**PCL8, PHO85 cyclin-8, Saccharomyces cerevisiae [Q08966]**

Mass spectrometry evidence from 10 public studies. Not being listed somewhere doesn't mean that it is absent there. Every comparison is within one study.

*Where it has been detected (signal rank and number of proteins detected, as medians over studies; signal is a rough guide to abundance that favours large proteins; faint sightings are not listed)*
- cultured cells — rank 2900 of 4700 (2 studies, 2400 to 3300)

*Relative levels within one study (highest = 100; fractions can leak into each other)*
- fractions of cultured cells: 100 kDa filter retentate 100, 50 kDa filter retentate 72, 30 kDa filter retentate 41

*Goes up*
- Saccharomyces cerevisiae P1 strain colonies grown 4 days on GMA medium; whi2 deletion vs wild type: 1.5x (n=3)
- wild-type Saccharomyces cerevisiae cells grown in SCD medium; tunicamycin (4 h) vs untreated: 2.3x (n=4)
- wild-type Saccharomyces cerevisiae cells grown in SCD medium; tunicamycin (4 h) vs untreated, in rpn4 deletion cells: 1.7x (n=4)
- Saccharomyces cerevisiae chemostat cultures at dilution rate 0.2 per hour; nitrogen limitation (C/N 30) vs carbon limitation: 1.7x (n=2)
- Saccharomyces cerevisiae chemostat cultures at dilution rate 0.2 per hour; nitrogen limitation (C/N 50) vs carbon limitation: 1.4x (n=2)

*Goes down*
- Saccharomyces cerevisiae cells; 2 h recovery vs YPE growth, wild type: 1.6x (n=3)

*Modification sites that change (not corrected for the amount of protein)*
- S10 phosphorylation (Q08966): Saccharomyces cerevisiae wild-type cells grown in synthetic dextrose complete medium; nitrogen starvation vs exponential growth, wild type: 1.9x lower (n=6)
- S145 phosphorylation (Q08966): Saccharomyces cerevisiae cells grown in SD medium; 8 days of starvation vs exponential growth, both untreated: 3.8x higher (n=3)
- S145 phosphorylation (Q08966): Saccharomyces cerevisiae BY4741 cells; starvation vs exponential growth: 2.8x higher (n=2)